== Homo sapiens IFFO1, Non-homologous end joining factor IFFO1 ==

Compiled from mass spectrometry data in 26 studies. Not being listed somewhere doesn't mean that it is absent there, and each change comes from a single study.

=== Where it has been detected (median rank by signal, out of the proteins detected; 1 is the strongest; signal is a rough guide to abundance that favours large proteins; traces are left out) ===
- prefrontal cortex; rank 5100 of 8500 (1 study)
- fibroblasts (Homo sapiens with Human betaherpesvirus 5); rank 4600 of 6900 (1 study)
- fibroblasts (Homo sapiens with Murine respirovirus); rank 4800 of 7300 (1 study)
- fibroblasts; rank 4800 of 7000 (2 studies, 4700 to 4800)
- induced neurons; rank 5100 of 8000 (2 studies, 3500 to 6600)
- urothelial cells (Homo sapiens with BK polyomavirus); rank 5000 of 7500 (1 study)
- urothelial cells; rank 5000 of 7500 (1 study)
- MD55A3 cells; rank 5100 of 7700 (1 study)
- HepG2 cells; rank 5700 of 8200 (1 study)
- lymphoma cell lines; rank 6200 of 9100 (1 study)

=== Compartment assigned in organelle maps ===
- centrosome (UniProt gives nucleus and nucleoplasm); HEK293 cells

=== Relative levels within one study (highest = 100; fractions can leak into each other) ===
- Jurkat cells 100, NALM-6 cells 75, A3 cells 73, MOLT-4 cells 64, down to MHH-CALL-4 cells 23

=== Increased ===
- human HEK293 wild-type cells | hypoxia (1% O2, 1 week) vs normoxia (21% O2) | 1.6× (n=3)
- human HEK293T cells | MG132 vs DMSO in complete medium | 2.4× (n=4)
- human HEK293T cells | MLN4924 vs DMSO in complete medium | 2.3× (n=4)
- human HFFF-TERT fibroblasts | MG132 (from 2 h after infection) vs no MG132, in vaccinia virus infection at 12 h | 2.5× (n=3)
- H9 human embryonic stem cells differentiating into induced neurons by NGN2 induction | day 6 vs day 0 of neuronal differentiation | 1.4× (n=2)
- H9 human embryonic stem cells differentiating into induced neurons by NGN2 induction | day 8 vs day 0 of neuronal differentiation | 1.7× (n=2)
- H9 human embryonic stem cells differentiating into induced neurons by NGN2 induction | day 10 vs day 0 of neuronal differentiation | 2× (n=2)
- H9 human embryonic stem cells differentiating into induced neurons by NGN2 induction | day 12 vs day 0 of neuronal differentiation | 2.2× (n=2)
- human iPSC-derived cells carrying doxycycline-inducible NGN2, cultured feeder-free | day 7 of neuronal induction vs undifferentiated iPSCs | quantified only in Day 7 neurons (n=3)
- immortalized human KM155C25 skeletal muscle satellite cells | differentiation day 3 (72 h) vs proliferating myoblasts (day -1) | 1.9× (n=3)
- immortalized human KM155C25 skeletal muscle satellite cells | differentiation day 4 (96 h) vs proliferating myoblasts (day -1) | 2.6× (n=3)
- human ReNcell neural stem cells differentiated into neurons | day 18 vs day 0 of neuronal induction, 2D culture | 1.5× (n=2)
- human ReNcell neural stem cells differentiated into neurons | day 3 vs day 0 of neuronal induction, 3D culture | 1.6× (n=2)
- human ReNcell neural stem cells differentiated into neurons | day 8 vs day 0 of neuronal induction, 3D culture | 1.6× (n=2)
- human ReNcell neural stem cells differentiated into neurons | day 18 vs day 0 of neuronal induction, 3D culture | 1.6× (n=2)

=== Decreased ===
- human HepG2 hepatoma cells | diclofenac vs DMSO vehicle | 5.1× (n=3)
- human HFFF-TERT fibroblasts | vaccinia virus 6 h vs 18 h mock | 1.7× (n=3)
- human HFFF-TERT fibroblasts | vaccinia virus 8 h vs 18 h mock | 2.1× (n=3)
- human HFFF-TERT fibroblasts | vaccinia virus 12 h vs 18 h mock | 2.5× (n=3)
- human HFFF-TERT fibroblasts | vaccinia virus 18 h vs 18 h mock | 2.3× (n=3)
- human HFFF-TERT fibroblasts | vaccinia virus vs mock, both with AraC for 6 h | 1.7× (n=3)
- proliferative early-passage human IMR90 lung fibroblasts | Inflachromene (5 days) vs untreated | 1.8× (n=3)
- in vitro differentiated human SGBS adipocytes | 10 µM TBBPA vs DMSO (8 days) | 1.7× (n=4)
- PMA-differentiated human THP-1 macrophages | MVA infection (4 h) vs mock-infected (4 h) | 3.3× (n=2)
- PMA-differentiated human THP-1 macrophages | MVA infection (12 h) vs mock-infected (12 h) | 3.8× (n=2)
- PMA-differentiated human THP-1 macrophages | MVA infection with cytosine arabinoside (12 h) vs mock-infected (12 h) | 3.9× (n=2)
- PMA-differentiated human THP-1 macrophages | heat-inactivated MVA (12 h) vs mock-infected (12 h) | 1.7× (n=2)
- human U251 glioblastoma cells under continuous temozolomide treatment | temozolomide for 6 days vs untreated | 2.6× (n=5)

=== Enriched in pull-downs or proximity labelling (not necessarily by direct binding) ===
- APEX2 proximity-labelling streptavidin pull-downs from human HEK293 Flp-In T-REx cells | APEX2-ULK1 vs APEX2 alone, both with non-targeting siRNA | 6.2× (n=3)
- APEX2 proximity-labelling streptavidin pull-downs from human HEK293 Flp-In T-REx cells | APEX2-ULK1 vs APEX2 alone, both with FIP200 siRNA | 2.9× (n=3)
- anti-GFP pull-downs from human HEK293T cells transiently expressing GFP-fusion proteins | GFP-TRIB3 N-terminal deletion pull-down vs GFP alone | quantified only in TRIB3 dN (n=3)
- anti-GFP pull-downs from human HEK293T cells transiently expressing GFP-fusion proteins | GFP-TRIB3 C-terminal deletion pull-down vs GFP alone | quantified only in TRIB3 dC (n=3)
- streptavidin pull-downs of biotinylated proteins from human MRC-5/hTERT lung fibroblasts expressing TurboID fusions | TYK2-TurboID vs TurboID-GFP-NES, no IFN-α2 | quantified only in TYK2 0 min (n=3)
- APEX2 proximity-labelling streptavidin pull-downs from human U2OS Flp-In T-REx cells expressing mitochondria-anchored FRB-FIS1 | APEX2-ULK1 wild type vs APEX2 alone, both tethered to mitochondria | quantified only in ULK1 wild-type (n=3)
- APEX2 proximity-labelling streptavidin pull-downs from human U2OS Flp-In T-REx cells expressing mitochondria-anchored FRB-FIS1 | APEX2-ULK1-K46I vs APEX2 alone, both tethered to mitochondria | quantified only in ULK1 K46I (n=3)